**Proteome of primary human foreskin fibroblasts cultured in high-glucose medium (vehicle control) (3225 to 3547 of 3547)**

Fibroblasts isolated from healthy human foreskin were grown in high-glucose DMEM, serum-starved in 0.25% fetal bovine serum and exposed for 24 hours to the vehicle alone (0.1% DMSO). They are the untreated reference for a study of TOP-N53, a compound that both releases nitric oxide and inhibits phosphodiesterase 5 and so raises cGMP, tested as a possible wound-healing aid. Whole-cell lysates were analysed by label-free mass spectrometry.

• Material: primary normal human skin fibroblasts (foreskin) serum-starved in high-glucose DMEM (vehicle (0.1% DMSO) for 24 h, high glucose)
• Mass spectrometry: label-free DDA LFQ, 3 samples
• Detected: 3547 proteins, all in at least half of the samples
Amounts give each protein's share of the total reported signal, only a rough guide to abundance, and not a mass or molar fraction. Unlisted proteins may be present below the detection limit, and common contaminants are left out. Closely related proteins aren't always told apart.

3225. TPRG1L (Tumor protein p63-regulated gene 1-like protein) [7.1 ppm]
3226. MAIP1 (m-AAA protease-interacting protein 1, mitochondrial) [7.1 ppm, found in 2 of 3]
3227. DAPK3 (Death-associated protein kinase 3) [7.1 ppm, found in 2 of 3]
3228. MRPL24 (Large ribosomal subunit protein uL24m) [7.1 ppm, found in 2 of 3]
3229. NR2F2 (COUP transcription factor 2) [7.1 ppm]
3230. MARCKSL1 (MARCKS-related protein) [7.1 ppm, found in 2 of 3]
3231. INTS5 (Integrator complex subunit 5) [7.1 ppm, found in 2 of 3]
3232. EDC3 (Enhancer of mRNA-decapping protein 3) [7.1 ppm, found in 2 of 3]
3233. KNTC1 (Kinetochore-associated protein 1) [7.1 ppm]
3234. CASP4/CASP5 (Caspase-4) [7 ppm, found in 2 of 3]
3235. TFCP2 (Alpha-globin transcription factor CP2) [7 ppm]
3236. TP53RK (EKC/KEOPS complex subunit TP53RK) [7 ppm]
3237. MRPL53 (Large ribosomal subunit protein mL53) [7 ppm]
3238. MT-ND4 (NADH-ubiquinone oxidoreductase chain 4) [7 ppm, found in 2 of 3]
3239. POLR2G (DNA-directed RNA polymerase II subunit RPB7) [7 ppm]
3240. YME1L1 (ATP-dependent zinc metalloprotease YME1L1) [6.9 ppm]
3241. CNOT3 (CCR4-NOT transcription complex subunit 3) [6.9 ppm]
3242. CHST14 (Carbohydrate sulfotransferase 14) [6.9 ppm]
3243. NOL7 (U3 small nucleolar RNA-associated protein NOL7) [6.9 ppm]
3244. RAB4A (Ras-related protein Rab-4A) [6.9 ppm, found in 2 of 3]
3245. DAP (Death-associated protein 1) [6.9 ppm]
3246. NDUFB5 (NADH dehydrogenase [ubiquinone] 1 beta subcomplex subunit 5, mitochondrial) [6.9 ppm, found in 2 of 3]
3247. SCUBE3 (Signal peptide, CUB and EGF-like domain-containing protein 3) [6.9 ppm, found in 2 of 3]
3248. TMEM245 (Transmembrane protein 245) [6.9 ppm]
3249. NAB2 (NGFI-A-binding protein 2) [6.9 ppm, found in 2 of 3]
3250. EXOG (Nuclease EXOG, mitochondrial) [6.9 ppm]
3251. SCD (Stearoyl-CoA desaturase) [6.8 ppm, found in 2 of 3]
3252. ETFDH (Electron transfer flavoprotein-ubiquinone oxidoreductase, mitochondrial) [6.8 ppm]
3253. POP1 (Ribonucleases P/MRP protein subunit POP1) [6.8 ppm]
3254. PBK (Lymphokine-activated killer T-cell-originated protein kinase) [6.8 ppm]
3255. AAMP (Angio-associated migratory cell protein) [6.8 ppm]
3256. SMARCC1 (SWI/SNF complex subunit SMARCC1) [6.7 ppm, found in 2 of 3]
3257. TRAPPC4 (Trafficking protein particle complex subunit 4) [6.7 ppm, found in 2 of 3]
3258. CTPS2 (CTP synthase 2) [6.7 ppm]
3259. COMMD7 (COMM domain-containing protein 7) [6.7 ppm, found in 2 of 3]
3260. PIP4K2C (Phosphatidylinositol 5-phosphate 4-kinase type-2 gamma) [6.6 ppm, found in 2 of 3]
3261. FITM2 (Acyl-coenzyme A diphosphatase FITM2) [6.6 ppm]
3262. DDX50 (ATP-dependent RNA helicase DDX50) [6.6 ppm]
3263. NMI (N-myc-interactor) [6.6 ppm, found in 2 of 3]
3264. RPF2 (Ribosome production factor 2 homolog) [6.6 ppm, found in 2 of 3]
3265. MICU2 (Calcium uptake protein 2, mitochondrial) [6.6 ppm]
3266. AQR (RNA helicase aquarius) [6.6 ppm, found in 2 of 3]
3267. SARS2 (Serine--tRNA ligase, mitochondrial) [6.6 ppm, found in 2 of 3]
3268. MT-ND1 (NADH-ubiquinone oxidoreductase chain 1) [6.5 ppm]
3269. PHF6 (PHD finger protein 6) [6.5 ppm]
3270. CUL7 (Cullin-7) [6.5 ppm, found in 2 of 3]
3271. UBE2D1/UBE2D4 (Ubiquitin-conjugating enzyme E2 D1) [6.4 ppm, found in 2 of 3]
3272. BLOC1S1 (Biogenesis of lysosome-related organelles complex 1 subunit 1) [6.4 ppm, found in 2 of 3]
3273. PTTG1IP (Pituitary tumor-transforming gene 1 protein-interacting protein) [6.4 ppm]
3274. AKAP8 (A-kinase anchor protein 8) [6.4 ppm]
3275. PIK3R4 (Phosphoinositide 3-kinase regulatory subunit 4) [6.4 ppm, found in 2 of 3]
3276. BCKDHB (2-oxoisovalerate dehydrogenase subunit beta, mitochondrial) [6.4 ppm, found in 2 of 3]
3277. EXOSC5 (Exosome complex component RRP46) [6.4 ppm, found in 2 of 3]
3278. SRPK1 (SRSF protein kinase 1) [6.4 ppm, found in 2 of 3]
3279. DUSP23 (Dual specificity protein phosphatase 23) [6.4 ppm]
3280. MRPS16 (Small ribosomal subunit protein bS16m) [6.4 ppm, found in 2 of 3]
3281. NMD3 (60S ribosomal export protein NMD3) [6.4 ppm, found in 2 of 3]
3282. RTN2 (Reticulon-2) [6.3 ppm, found in 2 of 3]
3283. OSBPL5 (Oxysterol-binding protein-related protein 5) [6.3 ppm]
3284. SLC30A1 (Proton-coupled zinc antiporter SLC30A1) [6.3 ppm]
3285. TRAPPC11 (Trafficking protein particle complex subunit 11) [6.3 ppm]
3286. PREPL (Prolyl endopeptidase-like) [6.3 ppm, found in 2 of 3]
3287. SMAD4 (Mothers against decapentaplegic homolog 4) [6.3 ppm, found in 2 of 3]
3288. ACSF3 (Malonate--CoA ligase ACSF3, mitochondrial) [6.3 ppm]
3289. BPGM (Bisphosphoglycerate mutase) [6.3 ppm, found in 2 of 3]
3290. PDS5A (Sister chromatid cohesion protein PDS5 homolog A) [6.2 ppm]
3291. SLC27A1 (Long-chain fatty acid transport protein 1) [6.2 ppm]
3292. NMT2 (Glycylpeptide N-tetradecanoyltransferase 2) [6.2 ppm]
3293. ATXN3 (Ataxin-3) [6.2 ppm, found in 2 of 3]
3294. SAFB2 (Scaffold attachment factor B2) [6.2 ppm, found in 2 of 3]
3295. CHMP2B (Charged multivesicular body protein 2b) [6.2 ppm, found in 2 of 3]
3296. MRPL55 (Large ribosomal subunit protein mL55) [6.2 ppm]
3297. ELP3 (Elongator complex protein 3) [6.2 ppm]
3298. HGH1 (Protein HGH1 homolog) [6.2 ppm, found in 2 of 3]
3299. PCDH18 (Protocadherin-18) [6.1 ppm, found in 2 of 3]
3300. CD2BP2 (CD2 antigen cytoplasmic tail-binding protein 2) [6.1 ppm, found in 2 of 3]
3301. VMA22 (Vacuolar ATPase assembly protein VMA22) [6.1 ppm, found in 2 of 3]
3302. BST1 (ADP-ribosyl cyclase/cyclic ADP-ribose hydrolase 2) [6.1 ppm, found in 2 of 3]
3303. MRPL41 (Large ribosomal subunit protein mL41) [6.1 ppm, found in 2 of 3]
3304. PDE6D (Retinal rod rhodopsin-sensitive cGMP 3',5'-cyclic phosphodiesterase subunit delta) [6 ppm, found in 2 of 3]
3305. GRIPAP1 (GRIP1-associated protein 1) [6 ppm, found in 2 of 3]
3306. COG2 (Conserved oligomeric Golgi complex subunit 2) [6 ppm]
3307. HYI (Putative hydroxypyruvate isomerase) [6 ppm]
3308. SLC27A4 (Long-chain fatty acid transport protein 4) [6 ppm]
3309. ANKMY2 (Ankyrin repeat and MYND domain-containing protein 2) [6 ppm]
3310. GPKOW (G-patch domain and KOW motifs-containing protein) [6 ppm]
3311. RAB27A/RAB27B (Ras-related protein Rab-27A) [6 ppm, found in 2 of 3]
3312. PPP6R2 (Serine/threonine-protein phosphatase 6 regulatory subunit 2) [6 ppm]
3313. APOO (MICOS complex subunit MIC26) [6 ppm]
3314. IMPACT (Protein IMPACT) [6 ppm]
3315. CCNY (Cyclin-Y) [6 ppm]
3316. PDCL3 (Phosducin-like protein 3) [5.9 ppm, found in 2 of 3]
3317. KRT8 (Keratin, type II cytoskeletal 8) [5.9 ppm]
3318. SLC4A1AP (Kanadaptin) [5.9 ppm]
3319. PPIL4 (Peptidyl-prolyl cis-trans isomerase-like 4) [5.9 ppm, found in 2 of 3]
3320. IFT25 (Intraflagellar transport protein 25 homolog) [5.9 ppm, found in 2 of 3]
3321. TPRKB (EKC/KEOPS complex subunit TPRKB) [5.9 ppm, found in 2 of 3]
3322. REPS1 (RalBP1-associated Eps domain-containing protein 1) [5.9 ppm]
3323. PIGK (GPI-anchor transamidase) [5.9 ppm, found in 2 of 3]
3324. SMARCB1 (SWI/SNF-related matrix-associated actin-dependent regulator of chromatin subfamily B member 1) [5.9 ppm]
3325. FBXO30 (F-box only protein 30) [5.9 ppm]
3326. VWA8 (von Willebrand factor A domain-containing protein 8) [5.8 ppm, found in 2 of 3]
3327. SLC9A1 (Sodium/hydrogen exchanger 1) [5.8 ppm]
3328. MTMR9 (Myotubularin-related protein 9) [5.8 ppm, found in 2 of 3]
3329. SLC16A7 (Monocarboxylate transporter 2) [5.8 ppm]
3330. RABGEF1 (Rab5 GDP/GTP exchange factor) [5.8 ppm]
3331. AKAP8L (A-kinase anchor protein 8-like) [5.8 ppm, found in 2 of 3]
3332. ATPAF1 (ATP synthase mitochondrial F1 complex assembly factor 1) [5.8 ppm]
3333. SUPV3L1 (ATP-dependent RNA helicase SUPV3L1, mitochondrial) [5.8 ppm]
3334. MRPL39 (Large ribosomal subunit protein mL39) [5.8 ppm, found in 2 of 3]
3335. HS1BP3 (HCLS1-binding protein 3) [5.8 ppm]
3336. SLC6A6 (Sodium- and chloride-dependent taurine transporter) [5.7 ppm, found in 2 of 3]
3337. SNX4 (Sorting nexin-4) [5.7 ppm, found in 2 of 3]
3338. VPS52 (Vacuolar protein sorting-associated protein 52 homolog) [5.7 ppm]
3339. EMC4 (ER membrane protein complex subunit 4) [5.7 ppm, found in 2 of 3]
3340. SMIM20 (Small integral membrane protein 20) [5.7 ppm, found in 2 of 3]
3341. PUM3 (Pumilio homolog 3) [5.7 ppm, found in 2 of 3]
3342. KIRREL1 (Kin of IRRE-like protein 1) [5.6 ppm]
3343. GSTA3/GSTA5 (Glutathione S-transferase A3) [5.6 ppm]
3344. COL16A1 (Collagen alpha-1(XVI) chain) [5.5 ppm, found in 2 of 3]
3345. RETREG2 (Reticulophagy regulator 2) [5.5 ppm, found in 2 of 3]
3346. DPYD (Dihydropyrimidine dehydrogenase [NADP(+)]) [5.5 ppm, found in 2 of 3]
3347. GGCX (Vitamin K-dependent gamma-carboxylase) [5.5 ppm, found in 2 of 3]
3348. UBE2G1 (Ubiquitin-conjugating enzyme E2 G1) [5.5 ppm, found in 2 of 3]
3349. DERL2 (Derlin-2) [5.5 ppm, found in 2 of 3]
3350. TXNRD2 (Thioredoxin reductase 2, mitochondrial) [5.5 ppm, found in 2 of 3]
3351. F13A1 (Coagulation factor XIII A chain) [5.5 ppm, found in 2 of 3]
3352. LARP4B (La-related protein 4B) [5.5 ppm, found in 2 of 3]
3353. NIP7 (60S ribosome subunit biogenesis protein NIP7 homolog) [5.5 ppm, found in 2 of 3]
3354. TCAF1 (TRPM8 channel-associated factor 1) [5.5 ppm]
3355. CTCF (Transcriptional repressor CTCF) [5.5 ppm, found in 2 of 3]
3356. INPP5K (Inositol polyphosphate 5-phosphatase K) [5.4 ppm, found in 2 of 3]
3357. ATG4B (Cysteine protease ATG4B) [5.4 ppm, found in 2 of 3]
3358. RABL3 (Rab-like protein 3) [5.4 ppm, found in 2 of 3]
3359. RHOT1 (Mitochondrial Rho GTPase 1) [5.4 ppm, found in 2 of 3]
3360. MTMR2 (Phosphatidylinositol-3,5-bisphosphate 3-phosphatase MTMR2) [5.4 ppm]
3361. GSKIP (GSK3B-interacting protein) [5.4 ppm, found in 2 of 3]
3362. SLC66A3 (Solute carrier family 66 member 3) [5.4 ppm]
3363. CRNKL1 (Crooked neck-like protein 1) [5.4 ppm]
3364. EPG5 (Ectopic P granules protein 5 homolog) [5.3 ppm]
3365. CC2D1B (Coiled-coil and C2 domain-containing protein 1B) [5.3 ppm, found in 2 of 3]
3366. ANK3 (Ankyrin-3) [5.3 ppm, found in 2 of 3]
3367. TMEM70 (Transmembrane protein 70, mitochondrial) [5.3 ppm, found in 2 of 3]
3368. GID8 (Glucose-induced degradation protein 8 homolog) [5.3 ppm]
3369. DUSP12 (Dual specificity protein phosphatase 12) [5.3 ppm]
3370. TRMT1 (tRNA (guanine(26)-N(2))-dimethyltransferase) [5.3 ppm, found in 2 of 3]
3371. CDK2/CDK3 (Cyclin-dependent kinase 2) [5.3 ppm, found in 2 of 3]
3372. PPOX (Protoporphyrinogen oxidase) [5.3 ppm]
3373. GSTM5 (Glutathione S-transferase Mu 5) [5.3 ppm]
3374. IGFBP2 (Insulin-like growth factor-binding protein 2) [5.3 ppm, found in 2 of 3]
3375. KRR1 (KRR1 small subunit processome component homolog) [5.3 ppm, found in 2 of 3]
3376. ALDH3B1/ALDH3B2 (Aldehyde dehydrogenase family 3 member B1) [5.3 ppm]
3377. TRIM26 (Tripartite motif-containing protein 26) [5.3 ppm, found in 2 of 3]
3378. ABHD16A (Phosphatidylserine lipase ABHD16A) [5.2 ppm]
3379. SNX29 (Sorting nexin-29) [5.2 ppm]
3380. VPS41 (Vacuolar protein sorting-associated protein 41 homolog) [5.2 ppm]
3381. NCBP2 (Nuclear cap-binding protein subunit 2) [5.2 ppm, found in 2 of 3]
3382. PWP2 (Periodic tryptophan protein 2 homolog) [5.2 ppm, found in 2 of 3]
3383. GHDC (GH3 domain-containing protein) [5.2 ppm]
3384. SGCE (Epsilon-sarcoglycan) [5.1 ppm, found in 2 of 3]
3385. ARHGEF40 (Rho guanine nucleotide exchange factor 40) [5.1 ppm, found in 2 of 3]
3386. ABI2 (Abl interactor 2) [5.1 ppm, found in 2 of 3]
3387. CTSK (Cathepsin K) [5.1 ppm, found in 2 of 3]
3388. FAS (Tumor necrosis factor receptor superfamily member 6) [5.1 ppm, found in 2 of 3]
3389. FNTB (Protein farnesyltransferase subunit beta) [5.1 ppm, found in 2 of 3]
3390. ZC3H7B (Zinc finger CCCH domain-containing protein 7B) [5.1 ppm, found in 2 of 3]
3391. CLPTM1L (Lipid scramblase CLPTM1L) [5.1 ppm, found in 2 of 3]
3392. PPP4R3A (Serine/threonine-protein phosphatase 4 regulatory subunit 3A) [5 ppm]
3393. EIF2D (Eukaryotic translation initiation factor 2D) [5 ppm]
3394. LYN (Tyrosine-protein kinase Lyn) [5 ppm]
3395. GTF2A2/ANKRD11 (Transcription initiation factor IIA subunit 2) [5 ppm, found in 2 of 3]
3396. C1orf198 (Uncharacterized protein C1orf198) [5 ppm, found in 2 of 3]
3397. AP3M2 (AP-3 complex subunit mu-2) [5 ppm, found in 2 of 3]
3398. MTMR14 (Phosphatidylinositol-3,5-bisphosphate 3-phosphatase MTMR14) [5 ppm]
3399. FCGRT (IgG receptor FcRn large subunit p51) [5 ppm, found in 2 of 3]
3400. SCRN2 (Secernin-2) [5 ppm]
3401. UBQLN4 (Ubiquilin-4) [4.9 ppm, found in 2 of 3]
3402. CFDP1 (Craniofacial development protein 1) [4.9 ppm, found in 2 of 3]
3403. PRTFDC1 (Phosphoribosyltransferase domain-containing protein 1) [4.9 ppm, found in 2 of 3]
3404. PUS1 (Pseudouridylate synthase 1 homolog) [4.9 ppm, found in 2 of 3]
3405. MARVELD1 (MARVEL domain-containing protein 1) [4.9 ppm, found in 2 of 3]
3406. RBPJ (Recombining binding protein suppressor of hairless) [4.9 ppm, found in 2 of 3]
3407. ATP6V0A1 (V-type proton ATPase 116 kDa subunit a 1) [4.9 ppm, found in 2 of 3]
3408. PSMB9 (Proteasome subunit beta type-9) [4.8 ppm, found in 2 of 3]
3409. DLGAP4 (Disks large-associated protein 4) [4.8 ppm, found in 2 of 3]
3410. CDC42EP5 (Cdc42 effector protein 5) [4.8 ppm, found in 2 of 3]
3411. FBXL8 (F-box/LRR-repeat protein 8) [4.8 ppm, found in 2 of 3]
3412. KLHL22 (Kelch-like protein 22) [4.7 ppm]
3413. LAMA5 (Laminin subunit alpha-5) [4.7 ppm]
3414. DPY19L1 (Protein C-mannosyl-transferase DPY19L1) [4.7 ppm, found in 2 of 3]
3415. PLCG1 (1-phosphatidylinositol 4,5-bisphosphate phosphodiesterase gamma-1) [4.7 ppm]
3416. AHCTF1 (Protein ELYS) [4.7 ppm, found in 2 of 3]
3417. YES1 (Tyrosine-protein kinase Yes) [4.6 ppm]
3418. GTF2E1 (General transcription factor IIE subunit 1) [4.6 ppm]
3419. STX16 (Syntaxin-16) [4.6 ppm, found in 2 of 3]
3420. PRPF38B (Pre-mRNA-splicing factor 38B) [4.6 ppm]
3421. PDHX (Pyruvate dehydrogenase protein X component, mitochondrial) [4.6 ppm, found in 2 of 3]
3422. ADNP (Activity-dependent neuroprotector homeobox protein) [4.6 ppm, found in 2 of 3]
3423. MMP2 (72 kDa type IV collagenase) [4.6 ppm]
3424. GSTT1 (Glutathione S-transferase theta-1) [4.6 ppm, found in 2 of 3]
3425. NLRX1 (NLR family member X1) [4.6 ppm]
3426. DHX8 (ATP-dependent RNA helicase DHX8) [4.6 ppm]
3427. CSNK1D/CSNK1E (Casein kinase I isoform delta) [4.6 ppm]
3428. TRRAP (Transformation/transcription domain-associated protein) [4.5 ppm]
3429. UBE2H (Ubiquitin-conjugating enzyme E2 H) [4.5 ppm, found in 2 of 3]
3430. MRRF (Ribosome-recycling factor, mitochondrial) [4.5 ppm, found in 2 of 3]
3431. FTL (Ferritin light chain) [4.5 ppm, found in 2 of 3]
3432. MED1 (Mediator of RNA polymerase II transcription subunit 1) [4.5 ppm]
3433. NOP9 (Nucleolar protein 9) [4.5 ppm, found in 2 of 3]
3434. TASOR2 (Protein TASOR 2) [4.4 ppm]
3435. LTN1 (E3 ubiquitin-protein ligase listerin) [4.4 ppm, found in 2 of 3]
3436. RASA3 (Ras GTPase-activating protein 3) [4.4 ppm, found in 2 of 3]
3437. TATDN1 (Deoxyribonuclease TATDN1) [4.4 ppm, found in 2 of 3]
3438. ARMC8 (Armadillo repeat-containing protein 8) [4.4 ppm, found in 2 of 3]
3439. SAR1B (Small COPII coat GTPase SAR1B) [4.4 ppm, found in 2 of 3]
3440. SMNDC1 (Survival of motor neuron-related-splicing factor 30) [4.3 ppm, found in 2 of 3]
3441. SH3BP4 (SH3 domain-binding protein 4) [4.3 ppm, found in 2 of 3]
3442. PARP14 (Protein mono-ADP-ribosyltransferase PARP14) [4.3 ppm, found in 2 of 3]
3443. PPWD1 (Peptidylprolyl isomerase domain and WD repeat-containing protein 1) [4.2 ppm, found in 2 of 3]
3444. LTBP1 (Latent-transforming growth factor beta-binding protein 1) [4.2 ppm, found in 2 of 3]
3445. SH2D4A (SH2 domain-containing protein 4A) [4.2 ppm, found in 2 of 3]
3446. ARHGAP10 (Rho GTPase-activating protein 10) [4.2 ppm, found in 2 of 3]
3447. YY2/YY1/ZFP42 (Transcription factor YY2) [4.2 ppm]
3448. GALK2 (N-acetylgalactosamine kinase) [4.2 ppm]
3449. FRYL (Protein furry homolog-like) [4.2 ppm]
3450. RABGAP1L (Rab GTPase-activating protein 1-like) [4.1 ppm]
3451. TBC1D24 (TBC1 domain family member 24) [4.1 ppm]
3452. PLXND1 (Plexin-D1) [4.1 ppm, found in 2 of 3]
3453. MOB2 (MOB kinase activator 2) [4.1 ppm, found in 2 of 3]
3454. DNAJC19 (Mitochondrial import inner membrane translocase subunit TIM14) [4.1 ppm]
3455. PPP1R21 (Protein phosphatase 1 regulatory subunit 21) [4.1 ppm, found in 2 of 3]
3456. STX18 (Syntaxin-18) [4.1 ppm, found in 2 of 3]
3457. RFT1 (Man(5)GlcNAc(2)-PP-dolichol translocation protein RFT1) [4.1 ppm, found in 2 of 3]
3458. SCO1 (Protein SCO1 homolog, mitochondrial) [4.1 ppm, found in 2 of 3]
3459. NIFK (MKI67 FHA domain-interacting nucleolar phosphoprotein) [4.1 ppm, found in 2 of 3]
3460. UTP14A (U3 small nucleolar RNA-associated protein 14 homolog A) [4.1 ppm, found in 2 of 3]
3461. UBR7 (Putative E3 ubiquitin-protein ligase UBR7) [4 ppm, found in 2 of 3]
3462. GTF2F2 (General transcription factor IIF subunit 2) [4 ppm, found in 2 of 3]
3463. PBLD (Phenazine biosynthesis-like domain-containing protein) [4 ppm, found in 2 of 3]
3464. ZC3HC1 (Zinc finger C3HC-type protein 1) [4 ppm, found in 2 of 3]
3465. BRD4 (Bromodomain-containing protein 4) [4 ppm, found in 2 of 3]
3466. PSMG3 (Proteasome assembly chaperone 3) [4 ppm, found in 2 of 3]
3467. CCDC43 (Coiled-coil domain-containing protein 43) [4 ppm, found in 2 of 3]
3468. CASTOR2/CASTOR1 (Cytosolic arginine sensor for mTORC1 subunit 2) [4 ppm]
3469. EPHB4/EPHB3 (Ephrin type-B receptor 4) [4 ppm]
3470. CDK4 (Cyclin-dependent kinase 4) [3.9 ppm, found in 2 of 3]
3471. FBXO22 (F-box only protein 22) [3.9 ppm, found in 2 of 3]
3472. SUGP1 (SURP and G-patch domain-containing protein 1) [3.9 ppm, found in 2 of 3]
3473. ACBD5 (Acyl-CoA-binding domain-containing protein 5) [3.9 ppm, found in 2 of 3]
3474. RPRD1A (Regulation of nuclear pre-mRNA domain-containing protein 1A) [3.9 ppm, found in 2 of 3]
3475. VPS50 (Syndetin) [3.8 ppm, found in 2 of 3]
3476. EXD2 (Exonuclease 3'-5' domain-containing protein 2) [3.8 ppm, found in 2 of 3]
3477. ATP2C1 (Calcium-transporting ATPase type 2C member 1) [3.8 ppm, found in 2 of 3]
3478. TCEAL4 (Transcription elongation factor A protein-like 4) [3.8 ppm, found in 2 of 3]
3479. MAPK9/MAPK8/MAPK10 (Mitogen-activated protein kinase 9) [3.8 ppm, found in 2 of 3]
3480. UQCC1 (Ubiquinol-cytochrome c reductase complex assembly factor 1) [3.8 ppm, found in 2 of 3]
3481. APOBEC3B (DNA dC->dU-editing enzyme APOBEC-3B) [3.8 ppm, found in 2 of 3]
3482. SGCB (Beta-sarcoglycan) [3.7 ppm, found in 2 of 3]
3483. RBM28 (RNA-binding protein 28) [3.7 ppm, found in 2 of 3]
3484. ACOT8 (Acyl-coenzyme A thioesterase 8) [3.7 ppm, found in 2 of 3]
3485. IMP4 (U3 small nucleolar ribonucleoprotein protein IMP4) [3.6 ppm]
3486. BCKDHA (2-oxoisovalerate dehydrogenase subunit alpha, mitochondrial) [3.6 ppm, found in 2 of 3]
3487. PRRC2A (Protein PRRC2A) [3.6 ppm, found in 2 of 3]
3488. MIOS (GATOR2 complex protein MIOS) [3.6 ppm]
3489. RARS2 (Probable arginine--tRNA ligase, mitochondrial) [3.6 ppm, found in 2 of 3]
3490. TBCEL (Tubulin-specific chaperone cofactor E-like protein) [3.5 ppm, found in 2 of 3]
3491. C11orf54 (Ester hydrolase C11orf54) [3.5 ppm]
3492. PIK3C3 (Phosphatidylinositol 3-kinase catalytic subunit type 3) [3.5 ppm, found in 2 of 3]
3493. SEPTIN5 (Septin-5) [3.5 ppm, found in 2 of 3]
3494. SELENOF (Selenoprotein F) [3.5 ppm, found in 2 of 3]
3495. FAM8A1 (Protein FAM8A1) [3.5 ppm, found in 2 of 3]
3496. ALG3 (Dol-P-Man:Man(5)GlcNAc(2)-PP-Dol alpha-1,3-mannosyltransferase) [3.5 ppm, found in 2 of 3]
3497. FTSJ1 (tRNA (cytidine(32)/guanosine(34)-2'-O)-methyltransferase) [3.5 ppm, found in 2 of 3]
3498. RBM24/RBM38 (RNA-binding protein 24) [3.5 ppm, found in 2 of 3]
3499. TRAFD1 (TRAF-type zinc finger domain-containing protein 1) [3.5 ppm]
3500. LPGAT1 (Acyl-CoA:lysophosphatidylglycerol acyltransferase 1) [3.5 ppm, found in 2 of 3]
3501. RFC1 (Replication factor C subunit 1) [3.4 ppm]
3502. SCRN3 (Secernin-3) [3.4 ppm, found in 2 of 3]
3503. RCL1 (RNA 3'-terminal phosphate cyclase-like protein) [3.3 ppm, found in 2 of 3]
3504. PDXP (Chronophin) [3.3 ppm, found in 2 of 3]
3505. POGZ (Pogo transposable element with ZNF domain) [3.3 ppm, found in 2 of 3]
3506. TCP11L1 (T-complex protein 11-like protein 1) [3.3 ppm, found in 2 of 3]
3507. ARL6IP4 (ADP-ribosylation factor-like protein 6-interacting protein 4) [3.3 ppm, found in 2 of 3]
3508. UBTD1/UBTD2 (Ubiquitin domain-containing protein 1) [3.3 ppm, found in 2 of 3]
3509. RPRD2 (Regulation of nuclear pre-mRNA domain-containing protein 2) [3.2 ppm, found in 2 of 3]
3510. FUCA1 (Tissue alpha-L-fucosidase) [3.2 ppm, found in 2 of 3]
3511. BAG5 (BAG family molecular chaperone regulator 5) [3.2 ppm, found in 2 of 3]
3512. VIRMA (Protein virilizer homolog) [3.2 ppm, found in 2 of 3]
3513. IQSEC1/IQSEC2 (IQ motif and SEC7 domain-containing protein 1) [3.2 ppm, found in 2 of 3]
3514. COG1 (Conserved oligomeric Golgi complex subunit 1) [3.2 ppm]
3515. CERT1 (Ceramide transfer protein) [3.1 ppm, found in 2 of 3]
3516. CWC27 (Spliceosome-associated protein CWC27 homolog) [3.1 ppm, found in 2 of 3]
3517. TSR2 (Pre-rRNA-processing protein TSR2 homolog) [3.1 ppm, found in 2 of 3]
3518. HMGA2 (High mobility group protein HMGI-C) [3.1 ppm, found in 2 of 3]
3519. IRAG1 (Inositol 1,4,5-triphosphate receptor associated 1) [3 ppm, found in 2 of 3]
3520. ARHGAP29 (Rho GTPase-activating protein 29) [3 ppm, found in 2 of 3]
3521. TSPYL5 (Testis-specific Y-encoded-like protein 5) [3 ppm]
3522. ANKLE2 (Ankyrin repeat and LEM domain-containing protein 2) [3 ppm, found in 2 of 3]
3523. HTT (Huntingtin) [2.9 ppm, found in 2 of 3]
3524. VPS53 (Vacuolar protein sorting-associated protein 53 homolog) [2.9 ppm, found in 2 of 3]
3525. SPIN1 (Spindlin-1) [2.9 ppm, found in 2 of 3]
3526. MAP3K7 (Mitogen-activated protein kinase kinase kinase 7) [2.9 ppm]
3527. THADA (tRNA (32-2'-O)-methyltransferase regulator THADA) [2.9 ppm, found in 2 of 3]
3528. FUT11 (GDP-fucose protein O-fucosyltransferase 4) [2.8 ppm, found in 2 of 3]
3529. CHMP7 (Charged multivesicular body protein 7) [2.8 ppm, found in 2 of 3]
3530. ITPR2 (Inositol 1,4,5-trisphosphate-gated calcium channel ITPR2) [2.8 ppm, found in 2 of 3]
3531. PDCD1LG2 (Programmed cell death 1 ligand 2) [2.7 ppm, found in 2 of 3]
3532. PCCB (Propionyl-CoA carboxylase beta chain, mitochondrial) [2.7 ppm]
3533. SPHK1 (Sphingosine kinase 1) [2.7 ppm, found in 2 of 3]
3534. STK25 (Serine/threonine-protein kinase 25) [2.6 ppm]
3535. WDR47 (WD repeat-containing protein 47) [2.6 ppm]
3536. MRAS (Ras-related protein M-Ras) [2.5 ppm, found in 2 of 3]
3537. TOE1 (Target of EGR1 protein 1) [2.5 ppm, found in 2 of 3]
3538. METTL13 (eEF1A lysine and N-terminal methyltransferase) [2.5 ppm, found in 2 of 3]
3539. NAT1 (Arylamine N-acetyltransferase 1) [2.5 ppm, found in 2 of 3]
3540. BCS1L (Mitochondrial chaperone BCS1) [2.4 ppm, found in 2 of 3]
3541. FAM20B (Glycosaminoglycan xylosylkinase) [2.4 ppm, found in 2 of 3]
3542. ANAPC1 (Anaphase-promoting complex subunit 1) [2.3 ppm, found in 2 of 3]
3543. AARS2 (Alanine--tRNA ligase, mitochondrial) [2.3 ppm, found in 2 of 3]
3544. ERI3 (ERI1 exoribonuclease 3) [2.3 ppm, found in 2 of 3]
3545. MFSD5 (Molybdate-anion transporter) [2 ppm, found in 2 of 3]
3546. TTPAL (Alpha-tocopherol transfer protein-like) [2 ppm]
3547. AKT3 (RAC-gamma serine/threonine-protein kinase) [2 ppm, found in 2 of 3]